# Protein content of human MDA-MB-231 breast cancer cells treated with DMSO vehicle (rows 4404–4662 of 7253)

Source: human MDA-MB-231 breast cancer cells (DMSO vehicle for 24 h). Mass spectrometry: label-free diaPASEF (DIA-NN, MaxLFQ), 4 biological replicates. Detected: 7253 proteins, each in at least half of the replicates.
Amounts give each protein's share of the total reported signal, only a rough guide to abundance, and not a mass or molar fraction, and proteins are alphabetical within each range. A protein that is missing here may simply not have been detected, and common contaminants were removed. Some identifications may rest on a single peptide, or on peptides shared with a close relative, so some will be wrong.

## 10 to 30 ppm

| gene name | protein |
| --- | --- |
| ABCB10 | ATP-binding cassette sub-family B member 10, mitochondrial |
| ABHD11 | sn-1-specific diacylglycerol lipase ABHD11 |
| ADGRG1 | Adhesion G-protein coupled receptor G1 |
| AGPAT5 | 1-acyl-sn-glycerol-3-phosphate acyltransferase epsilon |
| AKAP11 | A-kinase anchor protein 11 |
| AKAP13 | A-kinase anchor protein 13 |
| AKT1S1 | Proline-rich AKT1 substrate 1 |
| AKT2 | RAC-beta serine/threonine-protein kinase |
| ANAPC1 | Anaphase-promoting complex subunit 1 |
| APOBEC3F/APOBEC3B | DNA dC->dU-editing enzyme APOBEC-3F |
| ARG2 | Arginase-2, mitochondrial |
| ARK2N | Protein ARK2N |
| ARL2BP | ADP-ribosylation factor-like protein 2-binding protein |
| ARRDC1 | Arrestin domain-containing protein 1 |
| ATF6B | Cyclic AMP-dependent transcription factor ATF-6 beta |
| ATG16L1 | Autophagy-related protein 16-1 |
| ATG4B | Cysteine protease ATG4B |
| B4GALT1 | Beta-1,4-galactosyltransferase 1 |
| BAK1 | Bcl-2 homologous antagonist/killer |
| BCAM | Basal cell adhesion molecule |
| BET1 | BET1 homolog |
| BIRC6 | Dual E2 ubiquitin-conjugating enzyme/E3 ubiquitin-protein ligase BIRC6 |
| BRAT1 | Integrator complex assembly factor BRAT1 |
| BTN2A1 | Butyrophilin subfamily 2 member A1 |
| C2orf49 | Ashwin |
| CCDC59 | Thyroid transcription factor 1-associated protein 26 |
| CCNB2 | G2/mitotic-specific cyclin-B2 |
| CDA | Cytidine deaminase |
| CDC45 | Cell division control protein 45 homolog |
| CDH11 | Cadherin-11 |
| CERT1 | Ceramide transfer protein |
| CHAF1A | Chromatin assembly factor 1 subunit A |
| CHD9/CHD6/CHD8/… | Chromodomain-helicase-DNA-binding protein 9 |
| CHKA | Choline kinase alpha |
| CHM | Rab proteins geranylgeranyltransferase component A 1 |
| CHPF2 | Chondroitin sulfate glucuronyltransferase |
| CHST14 | Carbohydrate sulfotransferase 14 |
| CHTF18 | Chromosome transmission fidelity protein 18 homolog |
| CLSPN | Claspin |
| COA3 | Cytochrome c oxidase assembly factor 3 homolog, mitochondrial |
| COG2 | Conserved oligomeric Golgi complex subunit 2 |
| CROCC | Rootletin |
| CRYBG1 | Beta/gamma crystallin domain-containing protein 1 |
| CRYBG3 | Very large A-kinase anchor protein |
| CTCF | Transcriptional repressor CTCF |
| CUTC | Copper homeostasis protein cutC homolog |
| CXXC1 | CXXC-type zinc finger protein 1 |
| CYBA | Cytochrome b-245 light chain |
| CYBC1 | Cytochrome b-245 chaperone 1 |
| DDHD1 | Phospholipase DDHD1 |
| DHODH | Dihydroorotate dehydrogenase (quinone), mitochondrial |
| DHRS11 | Dehydrogenase/reductase SDR family member 11 |
| DHX35 | Probable ATP-dependent RNA helicase DHX35 |
| DHX37 | Probable ATP-dependent RNA helicase DHX37 |
| DICER1 | Endoribonuclease Dicer |
| DOCK11 | Dedicator of cytokinesis protein 11 |
| DOCK6/DOCK7 | Dedicator of cytokinesis protein 6 |
| DUS2 | tRNA-dihydrouridine(20) synthase [NAD(P)+]-like |
| EEFSEC | Selenocysteine-specific elongation factor |
| EFEMP1 | EGF-containing fibulin-like extracellular matrix protein 1 |
| ELOA | Elongin-A |
| EP400 | E1A-binding protein p400 |
| ETS1 | Protein C-ets-1 |
| ETV5/ETV1 | ETS translocation variant 5 |
| EXOC6/EXOC6B | Exocyst complex component 6 |
| EXT2 | Exostosin-2 |
| EXTL2 | Exostosin-like 2 |
| FADD | FAS-associated death domain protein |
| FAM20B | Glycosaminoglycan xylosylkinase |
| FBP1 | Fructose-1,6-bisphosphatase 1 |
| FBXL6 | F-box/LRR-repeat protein 6 |
| FBXO7 | F-box only protein 7 |
| FDX2 | Ferredoxin-2, mitochondrial |
| FIBP | Acidic fibroblast growth factor intracellular-binding protein |
| FILIP1L | Filamin A-interacting protein 1-like |
| FLYWCH2 | FLYWCH family member 2 |
| FNTB | Protein farnesyltransferase subunit beta |
| FOXK2 | Forkhead box protein K2 |
| FRA10AC1 | Protein FRA10AC1 |
| FRK | Tyrosine-protein kinase FRK |
| FUCA1 | Tissue alpha-L-fucosidase |
| FUCA2 | Plasma alpha-L-fucosidase |
| FZD6 | Frizzled-6 |
| GALNT10 | Polypeptide N-acetylgalactosaminyltransferase 10 |
| GEMIN2 | Gem-associated protein 2 |
| GGA3 | ADP-ribosylation factor-binding protein GGA3 |
| GMEB1 | Glucocorticoid modulatory element-binding protein 1 |
| GNPAT | Dihydroxyacetone phosphate acyltransferase |
| GNPDA2 | Glucosamine-6-phosphate deaminase 2 |
| GOLGA5 | Golgin subfamily A member 5 |
| GOLPH3L | Golgi phosphoprotein 3-like |
| GPATCH1 | G patch domain-containing protein 1 |
| GPS2 | G protein pathway suppressor 2 |
| HACL1 | 2-hydroxyacyl-CoA lyase 1 |
| HAUS5 | HAUS augmin-like complex subunit 5 |
| HEATR6 | HEAT repeat-containing protein 6 |
| HGH1 | Protein HGH1 homolog |
| HMG20A | High mobility group protein 20A |
| IKBKB | Inhibitor of nuclear factor kappa-B kinase subunit beta |
| IMPA2 | Inositol monophosphatase 2 |
| INPP1 | Inositol polyphosphate 1-phosphatase |
| INTS14 | Integrator complex subunit 14 |
| INTS4 | Integrator complex subunit 4 |
| INTS9 | Integrator complex subunit 9 |
| IVNS1ABP | Influenza virus NS1A-binding protein |
| KCTD14 | BTB/POZ domain-containing protein KCTD14 |
| KCTD18 | BTB/POZ domain-containing protein KCTD18 |
| KIF3A | Kinesin-like protein KIF3A |
| KIFAP3 | Kinesin-associated protein 3 |
| KLHL4 | Kelch-like protein 4 |
| LCMT1 | Leucine carboxyl methyltransferase 1 |
| LDAH | Lipid droplet-associated hydrolase |
| LEMD3 | Inner nuclear membrane protein Man1 |
| LENG1 | Leukocyte receptor cluster member 1 |
| LOXL2 | Lysyl oxidase homolog 2 |
| LRCH3 | DISP complex protein LRCH3 |
| LRR1 | Leucine-rich repeat protein 1 |
| LRRC8C | Volume-regulated anion channel subunit LRRC8C |
| LRSAM1 | E3 ubiquitin-protein ligase LRSAM1 |
| LYRM7 | Complex III assembly factor LYRM7 |
| MAFG | Transcription factor MafG |
| MAGEC2 | Melanoma-associated antigen C2 |
| MCM3AP | Germinal-center associated nuclear protein |
| MED12 | Mediator of RNA polymerase II transcription subunit 12 |
| MED16 | Mediator of RNA polymerase II transcription subunit 16 |
| METTL1 | tRNA (guanine-N(7)-)-methyltransferase |
| METTL14 | N(6)-adenosine-methyltransferase non-catalytic subunit METTL14 |
| MFSD5 | Molybdate-anion transporter |
| MICU2 | Calcium uptake protein 2, mitochondrial |
| MIEN1 | Migration and invasion enhancer 1 |
| MIER1 | Mesoderm induction early response protein 1 |
| MLLT1 | Protein ENL |
| MOCOS | Molybdenum cofactor sulfurase |
| MOSPD2 | Motile sperm domain-containing protein 2 |
| MRI1 | Methylthioribose-1-phosphate isomerase |
| MRPS18C | Small ribosomal subunit protein bS18m |
| MT1X | Metallothionein-1X |
| MTERF3 | Transcription termination factor 3, mitochondrial |
| MTMR14 | Phosphatidylinositol-3,5-bisphosphate 3-phosphatase MTMR14 |
| MTMR2 | Phosphatidylinositol-3,5-bisphosphate 3-phosphatase MTMR2 |
| NBAS | NBAS subunit of NRZ tethering complex |
| NCK2/NCK1 | Cytoplasmic protein NCK2 |
| NCKIPSD | NCK-interacting protein with SH3 domain |
| NDUFA5 | NADH dehydrogenase [ubiquinone] 1 alpha subcomplex subunit 5 |
| NKAP | NF-kappa-B-activating protein |
| NOP9 | Nucleolar protein 9 |
| NOTCH1/NOTCH2 | Neurogenic locus notch homolog protein 1 |
| NT5DC2 | 5'-nucleotidase domain-containing protein 2 |
| OC90 | Otoconin-90 |
| OVCA2 | Esterase OVCA2 |
| PANK2/PANK3 | Pantothenate kinase 2, mitochondrial |
| PARP12 | Protein mono-ADP-ribosyltransferase PARP12 |
| PARP2 | Poly [ADP-ribose] polymerase 2 |
| PDF | Peptide deformylase, mitochondrial |
| PEX3 | Peroxisomal biogenesis factor 3 |
| PEX5 | Peroxisomal targeting signal 1 receptor |
| PIK3CA | Phosphatidylinositol 4,5-bisphosphate 3-kinase catalytic subunit alpha isoform |
| PIK3R1 | Phosphatidylinositol 3-kinase regulatory subunit alpha |
| PLPP2 | Phospholipid phosphatase 2 |
| POC1A | POC1 centriolar protein homolog A |
| POLA1 | DNA polymerase alpha catalytic subunit |
| POLA2 | DNA polymerase alpha subunit B |
| POLI | DNA polymerase iota |
| PPIP5K2 | Inositol hexakisphosphate and diphosphoinositol-pentakisphosphate kinase 2 |
| PRKCG/PRKCA | Protein kinase C gamma type |
| PRORP | Mitochondrial ribonuclease P catalytic subunit |
| PRSS23 | Serine protease 23 |
| PTP4A1 | Protein tyrosine phosphatase type IVA 1 |
| PTPMT1 | Phosphatidylglycerophosphatase and protein-tyrosine phosphatase 1 |
| PTPRA | Receptor-type tyrosine-protein phosphatase alpha |
| PTX3 | Pentraxin-related protein PTX3 |
| PYM1 | Partner of Y14 and mago |
| QTRT2 | Queuine tRNA-ribosyltransferase accessory subunit 2 |
| RABGEF1 | Rab5 GDP/GTP exchange factor |
| RBM19 | Probable RNA-binding protein 19 |
| RBM24 | RNA-binding protein 24 |
| RCC1L | RCC1-like G exchanging factor-like protein |
| RFK | Riboflavin kinase |
| RFX1 | MHC class II regulatory factor RFX1 |
| RINT1 | RAD50-interacting protein 1 |
| RIOK3 | Serine/threonine-protein kinase RIO3 |
| RNF113A | E3 ubiquitin-protein ligase RNF113A |
| RNF14 | E3 ubiquitin-protein ligase RNF14 |
| RNF181 | E3 ubiquitin-protein ligase RNF181 |
| RNF7 | RING-box protein 2 |
| RPP14 | Ribonuclease P protein subunit p14 |
| RPP25 | Ribonuclease P protein subunit p25 |
| RPS6KA4 | Ribosomal protein S6 kinase alpha-4 |
| RPTOR | Regulatory-associated protein of mTOR |
| SAMD4A | Protein Smaug homolog 1 |
| SHKBP1 | SH3KBP1-binding protein 1 |
| SHOC2 | Leucine-rich repeat protein SHOC-2 |
| SLC25A17 | Peroxisomal membrane protein PMP34 |
| SLC25A33 | Solute carrier family 25 member 33 |
| SLC26A2 | Sulfate transporter |
| SLC33A1 | Acetyl-coenzyme A transporter 1 |
| SMG7 | Nonsense-mediated mRNA decay factor SMG7 |
| SMG8 | Nonsense-mediated mRNA decay factor SMG8 |
| SRC | Proto-oncogene tyrosine-protein kinase Src |
| SRGAP2 | SLIT-ROBO Rho GTPase-activating protein 2 |
| STAT5A/STAT5B | Signal transducer and activator of transcription 5A |
| STK3 | Serine/threonine-protein kinase 3 |
| SURF2 | Surfeit locus protein 2 |
| SYF2 | Pre-mRNA-splicing factor SYF2 |
| TBC1D24 | TBC1 domain family member 24 |
| TBPL1 | TATA box-binding protein-like 1 |
| TCEA3 | Transcription elongation factor A protein 3 |
| TEFM | Transcription elongation factor, mitochondrial |
| TGFB2 | Transforming growth factor beta-2 proprotein |
| TLE1 | Transducin-like enhancer protein 1 |
| TLE3 | Transducin-like enhancer protein 3 |
| TMED3 | Transmembrane emp24 domain-containing protein 3 |
| TMEM167B | Protein kish-B |
| TMEM201 | Transmembrane protein 201 |
| TNFRSF10B | Tumor necrosis factor receptor superfamily member 10B |
| TNIP1 | TNFAIP3-interacting protein 1 |
| TRERF1 | Transcriptional-regulating factor 1 |
| TRIL | TLR4 interactor with leucine rich repeats |
| TRIM21 | E3 ubiquitin-protein ligase TRIM21 |
| TRIP4 | Activating signal cointegrator 1 |
| TRIP6 | Thyroid receptor-interacting protein 6 |
| TRMT1L | tRNA (guanine(27)-N(2))-dimethyltransferase |
| TTC12 | Tetratricopeptide repeat protein 12 |
| TTC17 | Tetratricopeptide repeat protein 17 |
| TTC21B | Tetratricopeptide repeat protein 21B |
| TUT4/TUT7 | Terminal uridylyltransferase 4 |
| TUT7 | Terminal uridylyltransferase 7 |
| TXN2 | Thioredoxin, mitochondrial |
| TXNRD2 | Thioredoxin reductase 2, mitochondrial |
| UBXN4 | UBX domain-containing protein 4 |
| UCK1 | Uridine-cytidine kinase 1 |
| UGT8 | 2-hydroxyacylsphingosine 1-beta-galactosyltransferase |
| UNC119B/UNC119 | Protein unc-119 homolog B |
| UQCRH | Cytochrome b-c1 complex subunit 6, mitochondrial |
| USF2 | Upstream stimulatory factor 2 |
| UXT | Protein UXT |
| VAMP5 | Vesicle-associated membrane protein 5 |
| VCPIP1 | Deubiquitinating protein VCPIP1 |
| VPS41 | Vacuolar protein sorting-associated protein 41 homolog |
| VTI1B | Vesicle transport through interaction with t-SNAREs homolog 1B |
| WDFY3 | WD repeat and FYVE domain-containing protein 3 |
| WDR45 | WD repeat domain phosphoinositide-interacting protein 4 |
| WDR47 | WD repeat-containing protein 47 |
| WDR62 | WD repeat-containing protein 62 |
| YEATS4 | YEATS domain-containing protein 4 |
| YIF1A | Protein YIF1A |
| ZC3H12C | Probable ribonuclease ZC3H12C |
| ZC3H4 | Zinc finger CCCH domain-containing protein 4 |
| ZDHHC3 | Palmitoyltransferase ZDHHC3 |
| ZFAND6 | AN1-type zinc finger protein 6 |
| ZGPAT | Zinc finger CCCH-type with G patch domain-containing protein |
| ZMIZ2/ZMIZ1 | Zinc finger MIZ domain-containing protein 2 |
| ZMYM3 | Zinc finger MYM-type protein 3 |
| ZMYM4 | Zinc finger MYM-type protein 4 |
| ZNF148 | Zinc finger protein 148 |
| ZNF384 | Zinc finger protein 384 |
| ZNF66/ZNF695 | Zinc finger protein 66 |
| ZNF787 | Zinc finger protein 787 |
| ZNRD2 | Protein ZNRD2 |